LRS1 AT3g05090/T12H1_5 in Arabidopsis thaliana [Q93ZS6]

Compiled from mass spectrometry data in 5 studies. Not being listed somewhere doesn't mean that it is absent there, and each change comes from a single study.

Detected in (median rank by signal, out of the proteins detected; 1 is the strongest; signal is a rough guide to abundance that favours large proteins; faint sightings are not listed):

whole plant — rank 2300 of 10000 (1 study)
shoot — rank 2500 of 3700 (1 study)
mature pollen — rank 2600 of 3700 (1 study)
seed — rank 3900 of 7800 (1 study)

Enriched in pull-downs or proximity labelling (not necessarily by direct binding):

streptavidin pull-downs from 7-day-old Arabidopsis thaliana seedlings expressing TurboID-Venus-ROP6 vs streptavidin pull-downs from 7-day-old Arabidopsis thaliana seedlings expressing TurboID-YFP | TurboID-ROP6 pull-down vs TurboID-YFP alone, both IAA-treated | 2.7× (n=3)